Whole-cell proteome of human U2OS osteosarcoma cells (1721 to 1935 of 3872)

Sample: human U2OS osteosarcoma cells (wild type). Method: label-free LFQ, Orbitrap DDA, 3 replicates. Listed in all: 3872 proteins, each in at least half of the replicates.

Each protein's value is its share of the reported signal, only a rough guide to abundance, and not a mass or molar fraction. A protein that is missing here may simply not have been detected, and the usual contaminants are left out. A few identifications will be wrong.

| gene | description | share (ppm) | seen in |
| --- | --- | --- | --- |
| TMEM214 | Transmembrane protein 214 | 71 | 3/3 |
| PSMD9 | 26S proteasome non-ATPase regulatory subunit 9 | 71 | 3/3 |
| AATF | Protein AATF | 71 | 3/3 |
| TSFM | Elongation factor Ts, mitochondrial | 71 | 3/3 |
| ERAP1 | Endoplasmic reticulum aminopeptidase 1 | 71 | 3/3 |
| CMPK1 | UMP-CMP kinase | 71 | 3/3 |
| ATL2 | Atlastin-2 | 71 | 3/3 |
| TPP1 | Tripeptidyl-peptidase 1 | 70 | 3/3 |
| PRRC2A | Protein PRRC2A | 70 | 3/3 |
| TRMT112 | Multifunctional methyltransferase subunit TRM112-like protein | 70 | 3/3 |
| EHMT2 | Histone-lysine N-methyltransferase EHMT2 | 70 | 3/3 |
| GPX4 | Phospholipid hydroperoxide glutathione peroxidase GPX4 | 70 | 3/3 |
| GABARAPL2 | Gamma-aminobutyric acid receptor-associated protein-like 2 | 70 | 3/3 |
| NDUFA9 | NADH dehydrogenase [ubiquinone] 1 alpha subcomplex subunit 9, mitochondrial | 70 | 3/3 |
| SRPRA | Signal recognition particle receptor subunit alpha | 70 | 3/3 |
| GRB2 | Growth factor receptor-bound protein 2 | 70 | 3/3 |
| SUCLA2 | Succinate--CoA ligase [ADP-forming] subunit beta, mitochondrial | 70 | 3/3 |
| COMMD3 | COMM domain-containing protein 3 | 70 | 3/3 |
| MTX2 | Metaxin-2 | 70 | 3/3 |
| DNAJC9 | DnaJ homolog subfamily C member 9 | 70 | 3/3 |
| BAG3 | BAG family molecular chaperone regulator 3 | 70 | 3/3 |
| SNRPB2 | U2 small nuclear ribonucleoprotein B'' | 70 | 3/3 |
| LIMS1 | LIM and senescent cell antigen-like-containing domain protein 1 | 70 | 3/3 |
| TBL3 | Transducin beta-like protein 3 | 69 | 3/3 |
| LAMTOR5 | Ragulator complex protein LAMTOR5 | 69 | 3/3 |
| GBF1 | Golgi-specific brefeldin A-resistance guanine nucleotide exchange factor 1 | 69 | 3/3 |
| NAPA | Alpha-soluble NSF attachment protein | 69 | 3/3 |
| SNW1 | SNW domain-containing protein 1 | 69 | 3/3 |
| RAB8A | Ras-related protein Rab-8A | 69 | 3/3 |
| TNPO3 | Transportin-3 | 69 | 3/3 |
| RRM2B | Ribonucleoside-diphosphate reductase subunit M2 B | 69 | 3/3 |
| COX20 | Cytochrome c oxidase assembly protein COX20, mitochondrial | 69 | 3/3 |
| GTF2I | General transcription factor II-I | 69 | 3/3 |
| AP3D1 | AP-3 complex subunit delta-1 | 69 | 3/3 |
| GMFB | Glia maturation factor beta | 69 | 3/3 |
| PLOD2 | Procollagen-lysine,2-oxoglutarate 5-dioxygenase 2 | 69 | 3/3 |
| DUSP12 | Dual specificity protein phosphatase 12 | 69 | 3/3 |
| MRPL37 | Large ribosomal subunit protein mL37 | 69 | 3/3 |
| MGST1 | Microsomal glutathione S-transferase 1 | 69 | 3/3 |
| KIF4A | Chromosome-associated kinesin KIF4A | 68 | 3/3 |
| EXOSC7 | Exosome complex component RRP42 | 68 | 3/3 |
| DERA | Deoxyribose-phosphate aldolase | 68 | 3/3 |
| CAV1 | Caveolin-1 | 68 | 3/3 |
| SRCAP | Helicase SRCAP | 68 | 2/3 |
| HSPBP1 | Hsp70-binding protein 1 | 68 | 3/3 |
| NCLN | BOS complex subunit NCLN | 68 | 3/3 |
| PTPA | Serine/threonine-protein phosphatase 2A activator | 68 | 3/3 |
| PNO1 | RNA-binding protein PNO1 | 68 | 3/3 |
| STX5 | Syntaxin-5 | 68 | 3/3 |
| LYPLA1 | Acyl-protein thioesterase 1 | 68 | 3/3 |
| OGDH | 2-oxoglutarate dehydrogenase complex component E1 | 68 | 3/3 |
| UBE2T | Ubiquitin-conjugating enzyme E2 T | 68 | 3/3 |
| EXOC7 | Exocyst complex component 7 | 68 | 3/3 |
| POLR1C | DNA-directed RNA polymerases I and III subunit RPAC1 | 68 | 3/3 |
| PSMD10 | 26S proteasome non-ATPase regulatory subunit 10 | 68 | 3/3 |
| TM9SF2 | Transmembrane 9 superfamily member 2 | 68 | 3/3 |
| TBCE | Tubulin-specific chaperone E | 68 | 3/3 |
| STAU1 | Double-stranded RNA-binding protein Staufen homolog 1 | 68 | 3/3 |
| GCLC | Glutamate--cysteine ligase catalytic subunit | 68 | 3/3 |
| SH3BGRL | Adapter SH3BGRL | 67 | 3/3 |
| GYS1 | Glycogen [starch] synthase, muscle | 67 | 3/3 |
| SCRN2 | Secernin-2 | 67 | 3/3 |
| DIABLO | Diablo IAP-binding mitochondrial protein | 67 | 3/3 |
| SUPT5H | Transcription elongation factor SPT5 | 67 | 3/3 |
| GOLGA4 | Golgin subfamily A member 4 | 67 | 3/3 |
| UBA5 | Ubiquitin-like modifier-activating enzyme 5 | 67 | 3/3 |
| SEPTIN5 | Septin-5 | 67 | 3/3 |
| CRYZ | Quinone oxidoreductase | 67 | 3/3 |
| CLINT1 | Clathrin interactor 1 | 67 | 3/3 |
| MYBBP1A | Myb-binding protein 1A | 67 | 3/3 |
| DSCC1 | Sister chromatid cohesion protein DCC1 | 67 | 3/3 |
| RABGGTB | Geranylgeranyl transferase type-2 subunit beta | 67 | 3/3 |
| SNAP23 | Synaptosomal-associated protein 23 | 67 | 3/3 |
| RAVER1 | Ribonucleoprotein PTB-binding 1 | 67 | 3/3 |
| CCDC93 | Coiled-coil domain-containing protein 93 | 67 | 3/3 |
| HADH | Hydroxyacyl-coenzyme A dehydrogenase, mitochondrial | 67 | 3/3 |
| CBR3 | Carbonyl reductase [NADPH] 3 | 66 | 2/3 |
| RAB35 | Ras-related protein Rab-35 | 66 | 3/3 |
| LZIC | Protein LZIC | 66 | 3/3 |
| PDHB | Pyruvate dehydrogenase E1 component subunit beta, mitochondrial | 66 | 3/3 |
| PDHA1 | Pyruvate dehydrogenase E1 component subunit alpha, somatic form, mitochondrial | 66 | 3/3 |
| C11orf68 | UPF0696 protein C11orf68 | 66 | 3/3 |
| PPP1R18 | Phostensin | 66 | 3/3 |
| FAH | Fumarylacetoacetase | 66 | 3/3 |
| RELA | Transcription factor p65 | 66 | 3/3 |
| CUTA | Protein CutA | 66 | 3/3 |
| LSS | Lanosterol synthase | 66 | 3/3 |
| POLD2 | DNA polymerase delta subunit 2 | 66 | 3/3 |
| CAPZA2 | F-actin-capping protein subunit alpha-2 | 66 | 3/3 |
| PREB | Guanine nucleotide-exchange factor SEC12 | 66 | 3/3 |
| MRPL39 | Large ribosomal subunit protein mL39 | 66 | 3/3 |
| RRP1 | Ribosomal RNA processing protein 1 homolog A | 66 | 3/3 |
| HSPA14 | Heat shock 70 kDa protein 14 | 66 | 3/3 |
| PRIM1 | DNA primase small subunit | 66 | 3/3 |
| NCSTN | Nicastrin | 66 | 3/3 |
| UNC45A | Protein unc-45 homolog A | 66 | 3/3 |
| NOC3L | Nucleolar complex protein 3 homolog | 65 | 3/3 |
| VAMP7 | Vesicle-associated membrane protein 7 | 65 | 3/3 |
| NIPSNAP1 | Protein NipSnap homolog 1 | 65 | 3/3 |
| CTSA | Lysosomal protective protein | 65 | 3/3 |
| RHEB | GTP-binding protein Rheb | 65 | 3/3 |
| MAP2K1 | Dual specificity mitogen-activated protein kinase kinase 1 | 65 | 3/3 |
| PAPSS2 | Bifunctional 3'-phosphoadenosine 5'-phosphosulfate synthase 2 | 65 | 3/3 |
| AFG3L2 | Mitochondrial inner membrane m-AAA protease component AFG3L2 | 65 | 3/3 |
| RAB3B | Ras-related protein Rab-3B | 65 | 3/3 |
| CPNE1 | Copine-1 | 65 | 3/3 |
| SDHB | Succinate dehydrogenase [ubiquinone] iron-sulfur subunit, mitochondrial | 65 | 3/3 |
| HTT | Huntingtin | 65 | 3/3 |
| INTS13 | Integrator complex subunit 13 | 65 | 3/3 |
| ELOVL1 | Very long chain fatty acid elongase 1 | 65 | 3/3 |
| PTPN23 | Tyrosine-protein phosphatase non-receptor type 23 | 65 | 3/3 |
| STAMBP | STAM-binding protein | 65 | 3/3 |
| RPP30 | Ribonuclease P protein subunit p30 | 64 | 3/3 |
| ALDH6A1 | Methylmalonate-semialdehyde/malonate-semialdehyde dehydrogenase [acylating], mitochondrial | 64 | 3/3 |
| MRPL10 | Large ribosomal subunit protein uL10m | 64 | 3/3 |
| DHX30 | ATP-dependent RNA helicase DHX30 | 64 | 3/3 |
| PRKAR1A | cAMP-dependent protein kinase type I-alpha regulatory subunit | 64 | 3/3 |
| TRA2B | Transformer-2 protein homolog beta | 64 | 3/3 |
| TP53I11 | Tumor protein p53-inducible protein 11 | 64 | 3/3 |
| BPNT1 | 3'(2'),5'-bisphosphate nucleotidase 1 | 64 | 3/3 |
| LRPAP1 | Alpha-2-macroglobulin receptor-associated protein | 64 | 3/3 |
| DPF2 | Zinc finger protein ubi-d4 | 64 | 3/3 |
| CPSF1 | Cleavage and polyadenylation specificity factor subunit 1 | 64 | 3/3 |
| TIMM23/TIMM23B | Mitochondrial import inner membrane translocase subunit Tim23 | 64 | 3/3 |
| MAPRE3 | Microtubule-associated protein RP/EB family member 3 | 64 | 3/3 |
| MMGT1 | ER membrane protein complex subunit 5 | 64 | 3/3 |
| CDC16 | Cell division cycle protein 16 homolog | 64 | 3/3 |
| RCN3 | Reticulocalbin-3 | 64 | 3/3 |
| GPN1 | GPN-loop GTPase 1 | 64 | 3/3 |
| RMDN3 | Regulator of microtubule dynamics protein 3 | 64 | 3/3 |
| CIAO2B | Cytosolic iron-sulfur assembly component 2B | 64 | 3/3 |
| UCK2 | Uridine-cytidine kinase 2 | 64 | 3/3 |
| TMOD3 | Tropomodulin-3 | 64 | 3/3 |
| SNX6 | Sorting nexin-6 | 64 | 3/3 |
| HMGN5 | High mobility group nucleosome-binding domain-containing protein 5 | 64 | 3/3 |
| ORMDL1/ORMDL2 | ORM1-like protein 1 | 64 | 3/3 |
| PARVA | Alpha-parvin | 64 | 3/3 |
| PPM1B | Protein phosphatase 1B | 63 | 3/3 |
| CAST | Calpastatin | 63 | 3/3 |
| SEPTIN8 | Septin-8 | 63 | 3/3 |
| NUP98 | Nuclear pore complex protein Nup98-Nup96 | 63 | 3/3 |
| SART3 | Spliceosome associated factor 3, U4/U6 recycling protein | 63 | 3/3 |
| ADNP | Activity-dependent neuroprotector homeobox protein | 63 | 3/3 |
| PEA15 | Astrocytic phosphoprotein PEA-15 | 63 | 3/3 |
| PODXL | Podocalyxin | 63 | 3/3 |
| LHPP | Phospholysine phosphohistidine inorganic pyrophosphate phosphatase | 63 | 3/3 |
| TBL1XR1 | F-box-like/WD repeat-containing protein TBL1XR1 | 63 | 3/3 |
| UBQLN2 | Ubiquilin-2 | 63 | 3/3 |
| IPO8 | Importin-8 | 63 | 3/3 |
| UBE2S | Ubiquitin-conjugating enzyme E2 S | 63 | 3/3 |
| DNAJB4 | DnaJ homolog subfamily B member 4 | 63 | 3/3 |
| ADPRS | ADP-ribosylhydrolase ARH3 | 63 | 3/3 |
| DDX49 | Probable ATP-dependent RNA helicase DDX49 | 63 | 3/3 |
| NFIC | Nuclear factor 1 C-type | 63 | 3/3 |
| GEMIN4 | Gem-associated protein 4 | 63 | 3/3 |
| SCAMP1 | Secretory carrier-associated membrane protein 1 | 63 | 3/3 |
| AHCTF1 | Protein ELYS | 63 | 3/3 |
| TELO2 | Telomere length regulation protein TEL2 homolog | 63 | 3/3 |
| CMSS1 | Protein CMSS1 | 63 | 3/3 |
| ATP6V0D1 | V-type proton ATPase subunit d 1 | 62 | 3/3 |
| ILKAP | Integrin-linked kinase-associated serine/threonine phosphatase 2C | 62 | 3/3 |
| LSM14B | Protein LSM14 homolog B | 62 | 3/3 |
| PRKACA/PRKACB | cAMP-dependent protein kinase catalytic subunit alpha | 62 | 3/3 |
| PLRG1 | Pleiotropic regulator 1 | 62 | 3/3 |
| ADSS2 | Adenylosuccinate synthetase isozyme 2 | 62 | 3/3 |
| MRE11 | Double-strand break repair protein MRE11 | 62 | 3/3 |
| PPM1F | Protein phosphatase 1F | 62 | 3/3 |
| SUCLG1 | Succinate--CoA ligase [ADP/GDP-forming] subunit alpha, mitochondrial | 62 | 3/3 |
| SEC62 | Translocation protein SEC62 | 62 | 3/3 |
| RAE1 | mRNA export factor RAE1 | 62 | 3/3 |
| NT5DC1 | 5'-nucleotidase domain-containing protein 1 | 62 | 3/3 |
| PPP4R3B | Serine/threonine-protein phosphatase 4 regulatory subunit 3B | 62 | 3/3 |
| PRKCI | Protein kinase C iota type | 62 | 3/3 |
| ARL6IP5 | PRA1 family protein 3 | 62 | 3/3 |
| ECPAS | Proteasome adapter and scaffold protein ECM29 | 62 | 3/3 |
| CLPB | Mitochondrial disaggregase | 62 | 3/3 |
| BRCC3 | Lys-63-specific deubiquitinase BRCC36 | 62 | 3/3 |
| DBNL | Drebrin-like protein | 61 | 3/3 |
| TCEA1 | Transcription elongation factor A protein 1 | 61 | 3/3 |
| PLCG1 | 1-phosphatidylinositol 4,5-bisphosphate phosphodiesterase gamma-1 | 61 | 3/3 |
| MIA3 | Transport and Golgi organization protein 1 homolog | 61 | 3/3 |
| OSBPL11 | Oxysterol-binding protein-related protein 11 | 61 | 2/3 |
| FAHD1 | Oxaloacetate tautomerase FAHD1, mitochondrial | 61 | 3/3 |
| SNX12 | Sorting nexin-12 | 61 | 3/3 |
| HSDL2 | Hydroxysteroid dehydrogenase-like protein 2 | 61 | 3/3 |
| TIAL1 | Nucleolysin TIAR | 61 | 3/3 |
| GET4 | Golgi to ER traffic protein 4 homolog | 61 | 3/3 |
| NAE1 | NEDD8-activating enzyme E1 regulatory subunit | 61 | 3/3 |
| COPS5 | COP9 signalosome complex subunit 5 | 61 | 3/3 |
| FAM98A | Protein FAM98A | 61 | 3/3 |
| VPS4A | Vacuolar protein sorting-associated protein 4A | 61 | 3/3 |
| BRAT1 | Integrator complex assembly factor BRAT1 | 61 | 3/3 |
| MAD1L1 | Mitotic spindle assembly checkpoint protein MAD1 | 61 | 3/3 |
| MLH1 | DNA mismatch repair protein Mlh1 | 61 | 3/3 |
| EXOSC8 | Exosome complex component RRP43 | 61 | 3/3 |
| NDUFS2 | NADH dehydrogenase [ubiquinone] iron-sulfur protein 2, mitochondrial | 61 | 3/3 |
| GTF3C5 | General transcription factor 3C polypeptide 5 | 61 | 3/3 |
| SAAL1 | Protein SAAL1 | 61 | 3/3 |
| NIT1 | Deaminated glutathione amidase | 61 | 3/3 |
| MRPS2 | Small ribosomal subunit protein uS2m | 61 | 3/3 |
| VPS18 | Vacuolar protein sorting-associated protein 18 homolog | 61 | 3/3 |
| CNOT1 | CCR4-NOT transcription complex subunit 1 | 61 | 3/3 |
| MRPL40 | Large ribosomal subunit protein mL40 | 61 | 3/3 |
| RPRD1B | Regulation of nuclear pre-mRNA domain-containing protein 1B | 60 | 3/3 |
| VPS45 | Vacuolar protein sorting-associated protein 45 | 60 | 3/3 |
| ACSL1 | Long-chain-fatty-acid--CoA ligase 1 | 60 | 3/3 |
| FAF1 | FAS-associated factor 1 | 60 | 3/3 |
| SART1 | U4/U6.U5 tri-snRNP-associated protein 1 | 60 | 3/3 |
| UBAP2 | Ubiquitin-associated protein 2 | 60 | 3/3 |
| GPC1 | Glypican-1 | 60 | 3/3 |
| GLTP | Glycolipid transfer protein | 60 | 3/3 |
| PMPCA | Mitochondrial-processing peptidase subunit alpha | 60 | 3/3 |
| LPCAT3 | Lysophospholipid acyltransferase 5 | 60 | 3/3 |
| VMP1 | Vacuole membrane protein 1 | 60 | 3/3 |
| MRPS24 | Small ribosomal subunit protein uS3m | 60 | 3/3 |